# Mus musculus Rogdi – Protein rogdi homolog

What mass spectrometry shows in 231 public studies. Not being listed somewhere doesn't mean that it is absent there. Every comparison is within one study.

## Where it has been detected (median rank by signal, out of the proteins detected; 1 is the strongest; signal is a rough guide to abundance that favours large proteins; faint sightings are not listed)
midbrain — no. 560 of 5100 (1 study)
primary neurons — no. 1000 of 9200 (1 study)
dentate gyrus — no. 780 of 3800 (2 studies, 360 to 1200)
hippocampal neurons — no. 1100 of 7300 (2 studies, 940 to 1200)
hippocampus — no. 880 of 4100 (43 studies, middle half 760 to 1000)
striatum — no. 1100 of 5400 (8 studies, middle half 840 to 1400)
cerebellum — no. 1100 of 5500 (9 studies, middle half 1100 to 1300)
brain — no. 1100 of 5000 (42 studies, middle half 950 to 1400)
thalamus — no. 1500 of 8800 (1 study)
frontal cortex — no. 1000 of 4200 (3 studies, 810 to 1200)
hypothalamus — no. 1100 of 5000 (8 studies, middle half 1000 to 1400)
prefrontal cortex — no. 1200 of 5600 (4 studies, 670 to 1400)
corpus callosum — no. 1200 of 5100 (2 studies, 820 to 1600)
nucleus accumbens — no. 1000 of 3600 (2 studies)
cerebral cortex — no. 1200 of 4800 (14 studies, middle half 930 to 1400)
cortex — no. 1000 of 3400 (4 studies, 790 to 1400)
ventral tegmental area — no. 1100 of 3200 (1 study)
IMG microglial cells — no. 1800 of 8100 (1 study)
olfactory bulb — no. 1300 of 3600 (3 studies, 1000 to 2100)
neural retina — no. 1700 of 6200 (2 studies)
cultured hippocampal neurons — no. 1600 of 4400 (1 study)
medial prefrontal cortex — no. 1200 of 2400 (1 study)
fetal liver HSPCs — no. 1500 of 3300 (1 study)
motor cortex — no. 1200 of 2100 (1 study)
cortical neurons — no. 2000 of 5500 (7 studies, 880 to 3800)
hippocampal graft (Homo sapiens with Mus musculus) — no. 2400 of 7600 (1 study)
brainstem — no. 1900 of 5000 (2 studies, 1600 to 2300)
retina — no. 1800 of 4500 (10 studies, middle half 1500 to 2000)
hippocampal CA pyramidal cell layer — no. 1700 of 3800 (1 study)
subcutaneous adipose tissue — no. 2600 of 8700 (1 study)
spinal cord — no. 1600 of 3400 (4 studies, 960 to 2200)
Purkinje cells — no. 1500 of 2600 (1 study)
visceral adipose tissue — no. 2900 of 8700 (1 study)
mixed forebrain culture — no. 1800 of 3300 (1 study)
sciatic nerve — no. 2700 of 6700 (4 studies, 1800 to 4000)
MIN6 cells — no. 3100 of 8300 (1 study)
kidney tubules — no. 2600 of 6100 (2 studies, 2500 to 2700)
dorsal root ganglion — no. 3200 of 8800 (2 studies)
cortico-hippocampal neurons — no. 2100 of 3800 (1 study)
pancreatic islets — no. 2900 of 7200 (4 studies, 2200 to 5700)
spinal cord macrophages — no. 3200 of 8400 (1 study)
peripheral nerve — no. 1900 of 2900 (1 study)
dentate gyrus granule cell layer — no. 2200 of 3700 (1 study)
round spermatids — no. 3000 of 6100 (2 studies, 2600 to 3400)
spermatocytes — no. 3200 of 7000 (1 study)
kidney — no. 3100 of 6300 (14 studies, middle half 2700 to 3600)
liver-recruited macrophages — no. 2700 of 4600 (1 study)
forebrain — no. 3400 of 7600 (1 study)
circle of Willis — no. 2500 of 4000 (1 study)
brown adipose tissue — no. 3700 of 7900 (1 study)
brain endothelial cells — no. 3700 of 7200 (1 study)
pancreas — no. 3800 of 7400 (2 studies, 3700 to 3900)
BV-2 cells — no. 4300 of 8100 (1 study)
testis — no. 4600 of 8400 (3 studies, 3900 to 5400)
astrocytes — no. 4200 of 6800 (2 studies, 3800 to 4500)
lung — no. 4700 of 8000 (4 studies, 4400 to 5600)
spermatogonia — no. 4600 of 7300 (1 study)
liver — no. 5100 of 8600 (5 studies, 3200 to 6000)
cultured microglia — no. 4700 of 7000 (1 study)
microglia — no. 4900 of 7400 (3 studies, 3500 to 5700)
ovary — no. 5100 of 7900 (1 study)
spinal cord stem cell cultures — no. 5000 of 7700 (1 study)
kidney glomerulus — no. 5500 of 8800 (1 study)

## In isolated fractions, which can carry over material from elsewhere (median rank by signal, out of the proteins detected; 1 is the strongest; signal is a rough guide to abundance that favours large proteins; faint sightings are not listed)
hippocampus, cytosol — no. 440 of 7800 (1 study)
striatum, synaptic membranes — no. 310 of 3000 (1 study)
cerebral cortex, cytosol — no. 760 of 8200 (1 study)
striatum synaptosomes, synaptosomes — no. 480 of 2500 (1 study)
cerebral cortex, synaptosomes — no. 790 of 6400 (2 studies, 520 to 1100)
cerebellum, synaptic membranes — no. 550 of 3000 (1 study)
hippocampus, synaptosomes — no. 710 of 3900 (6 studies, 410 to 940)
cerebral cortex, synaptoneurosomes — no. 1100 of 8600 (1 study)
striatum, synaptosomes — no. 1100 of 7800 (1 study)
cerebral cortex, synaptic fraction — no. 490 of 1700 (1 study)
cortical neuron neurites, neurites — no. 820 of 4500 (1 study)
hippocampus, P2 membrane fraction — no. 670 of 2900 (1 study)
synaptosomes — no. 700 of 3000 (1 study)
cortical neurons, membranes — no. 610 of 2100 (1 study)
brain, synaptoneurosomes — no. 930 of 4300 (1 study)
hippocampus, synaptic membranes — no. 780 of 2900 (1 study)
brain, mitochondria — no. 840 of 3100 (1 study)
retina, membranes — no. 1100 of 4200 (1 study)
cortical neuron soma, soma — no. 1300 of 5800 (1 study)
bone marrow, cytoplasm — no. 1500 of 7300 (1 study)

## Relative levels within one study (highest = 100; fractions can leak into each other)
brain 100, kidney 22, liver 15
brain 100, kidney 11, lung 7, stomach 7, down to large intestine 4
dorsal spinal cord 100, sciatic nerve 31, dorsal root ganglion 27

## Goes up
Compound 27 Elovl1 inhibitor (7 days) vs vehicle, in membrane fraction of bone marrow cells from INR leukemic mice co-cultured with bone marrow endothelial cells: 1.7-fold (n=3)
4 weeks vs 1 week of age, in brain of C57BL/6J mice: 2.2-fold (n=9)
insulin glargine vs vehicle, in Atm knockout, in cerebellum of adult mice: 1.7-fold (n=3)
4 weeks vs 1 week of age, in kidney of C57BL/6J mice: 1.8-fold (n=10)
cold (5 °C) vs thermoneutral (30 °C), 3 weeks, in liver of male C57BL/6J mice: 1.7-fold (n=8)
postnatal day 5 vs day 2, in oocytes isolated from mouse ovaries: 1.6-fold (n=6)
4 weeks vs 1 week of age, in spleen of C57BL/6J mice: quantified only in 4 weeks (n=10)

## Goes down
unilateral ureteral obstruction vs sham operation, in kidney of adult mice: quantified only in Sham (n=5)
spared nerve injury vs sham surgery, 14 days after, in sciatic nerve of 4-week-old male mice: 1.5-fold (n=6)
glutamatergic neuron-specific Fbxo7 knockout vs wild type, in synaptic membrane fraction from striatum of mice: 1.5-fold (n=3)

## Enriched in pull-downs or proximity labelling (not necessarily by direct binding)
RACK2 pull-down vs beads without RACK2, both with 10 uM KIKIC peptide, in pull-downs with avidin beads from mouse liver lysate: 2.7-fold (n=2)
wild-type Cplx4 peptide pull-down vs SNARE-binding-deficient mutant Cplx4 peptide pull-down, in Cplx4 peptide affinity purifications from detergent extracts of adult mouse retina: 3.7-fold (n=6, technical repeats)

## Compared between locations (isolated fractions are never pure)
brain capillary fraction vs whole brain lysate, in Mus musculus: 3.1-fold lower (n=4)
isolated brain endothelial cells vs full brain tissue, in Mus musculus: 34-fold lower (n=4)
cerebellum vs frontal cortex, in Mus musculus: 1.6-fold lower (n=8)
dorsal spinal cord vs dorsal root ganglia, in Mus musculus: 3.7-fold higher (n=6)
kidney vs brain, in Mus musculus: 4.7-fold lower (n=2)
kidney vs liver, ZT10, in Mus musculus nuclear extract: quantified only in Kidney ZT10 (n=3)
liver vs brain, in Mus musculus: 6.5-fold lower (n=2)